PAD1, Proteasome subunit alpha type, Zea mays

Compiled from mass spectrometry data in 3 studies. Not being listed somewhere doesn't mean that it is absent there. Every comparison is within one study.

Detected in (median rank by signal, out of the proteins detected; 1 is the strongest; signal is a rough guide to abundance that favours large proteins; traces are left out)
leaf  #710 of 1500 (1 study)
root (Zea mays with Herbaspirillum seropedicae)  #680 of 1000 (1 study)

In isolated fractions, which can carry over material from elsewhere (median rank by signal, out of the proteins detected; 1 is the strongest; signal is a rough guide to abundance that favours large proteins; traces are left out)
root apoplast, apoplastic fluid  #270 of 1200 (1 study)

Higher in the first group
PEG osmotic stress vs control in sensitive line [leaves of popcorn maize seedlings of the osmotic-sensitive inbred line 1877-3]: 2.3x (n=3)